# PA14_46240, Putative mechanosensitive ion channel family protein in Pseudomonas aeruginosa [A0A0H2Z8B8]

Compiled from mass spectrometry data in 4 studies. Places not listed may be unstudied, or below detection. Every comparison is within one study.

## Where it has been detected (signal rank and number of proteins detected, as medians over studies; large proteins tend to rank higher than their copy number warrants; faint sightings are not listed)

cultured cells: no. 1400 of 2600 (4 studies, 1100 to 1600)

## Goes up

10 µM calprotectin vs untreated, in Pseudomonas aeruginosa PA14 cells grown in metal-replete chemically defined medium: 1.6× (n=5)

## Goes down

nutrient-replete growth vs 48 h nitrogen starvation, in Pseudomonas aeruginosa UCBPP-PA14 cells in MOPS minimal medium: 8.1× (n=4)